Title: Sus scrofa RABGEF1 (RAB guanine nucleotide exchange factor 1)

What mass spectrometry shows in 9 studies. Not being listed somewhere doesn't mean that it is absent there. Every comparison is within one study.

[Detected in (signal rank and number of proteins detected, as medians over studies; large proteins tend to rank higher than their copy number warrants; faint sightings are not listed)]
• caudate nucleus	rank 1900 of 5100 (1 study)
• granulosa cells	rank 1900 of 4300 (1 study)
• endometrium	rank 2200 of 5100 (1 study)
• cerebral cortex	rank 2300 of 4600 (1 study)
• pituitary gland	rank 3500 of 6400 (1 study)
• longissimus dorsi muscle	rank 3500 of 5100 (1 study)
• pancreas	rank 4200 of 6900 (1 study)
• pancreatic ductal organoids	rank 4600 of 8300 (1 study)
• liver	rank 3800 of 5600 (1 study)
• lung	rank 4100 of 6100 (1 study)